== Polar metabolites in grocery-store Manzanillo olives (Olea europaea) ==

Manzanillo olives bought from grocery stores were freeze-dried and ground, and their small polar molecules were profiled by hydrophilic-interaction LC-MS in negative ion mode. This mode favours organic acids, sugar acids and other anionic metabolites. Olives sold in stores are normally cured in brine or lye before sale, so the material may not match a fruit freshly picked from the tree.

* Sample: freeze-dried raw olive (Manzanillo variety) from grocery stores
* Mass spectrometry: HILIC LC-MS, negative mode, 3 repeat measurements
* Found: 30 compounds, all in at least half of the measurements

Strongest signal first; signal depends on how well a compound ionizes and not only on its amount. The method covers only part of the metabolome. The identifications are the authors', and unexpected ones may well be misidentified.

Lactic acid; Succinic acid; Erythronic acid (tentative); Malonic acid; Pentonic acid (tentative); 2-Hydroxyisovaleric acid; Ribonic acid; Arabonic acid or Xylonic acid; Lyxonic acid; Glucoheptose; Maleic acid; 2,4-Dihydroxybutyric acid; 2,3-Dihydroxy-2-methylbutyric acid; Methylsuccinic acid; Uracil; Salicylic acid; Erythritol; N-Acetylaspartic acid; 2-Hydroxyadipic acid; Tricarballylic acid; Ribitol; 2-Hydroxybehenic acid; Glutaric acid; 2-Hydroxysebacic acid.
Arabinose; 3-Hydroxyisobutyric acid; 3-Methylglutaric acid or 2-Methylglutaric acid; Ribulose or Xylulose: seen in 2 of 3; Dihydroorotic acid; 3-Methylglutaconic acid: seen in 2 of 3.

Lactic and succinic acids lead the list by a wide margin, followed by a series of small sugar acids such as erythronic, ribonic and arabonic/xylonic acid. Lactic acid is the main product of the bacterial fermentation used to cure table olives, so its prominence likely reflects processing rather than the fresh fruit.